# Bacillus subtilis yhjH – Uncharacterized HTH-type transcriptional regulator YhjH

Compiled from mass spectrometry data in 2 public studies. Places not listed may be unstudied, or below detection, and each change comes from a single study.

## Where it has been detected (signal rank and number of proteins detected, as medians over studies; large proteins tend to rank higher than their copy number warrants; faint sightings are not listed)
cultured cells — rank 1200 of 2200 (1 study)

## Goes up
3% ethanol (60 min) vs untreated, in stressosome deletion strain — Bacillus subtilis PY79 cells with clean deletion of rsbRA-rsbS and all other stressosome components — quantified only in Deletion ethanol (n=3)
3% ethanol (60 min) vs untreated, in rsbRA/rsbS stop-codon strain — Bacillus subtilis PY79 cells with stop codons in rsbRA and rsbS and deletion of other stressosome components — 1.5x (n=3)